Neurospora crassa F-box domain-containing protein (NCU07746)

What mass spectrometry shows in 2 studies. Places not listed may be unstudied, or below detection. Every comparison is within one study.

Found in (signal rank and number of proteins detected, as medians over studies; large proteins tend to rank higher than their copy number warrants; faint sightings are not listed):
- cultured cells  rank 970 of 3600 (1 study)
- mycelium  rank 1200 of 3600 (1 study)
- conidia  rank 1200 of 3600 (1 study)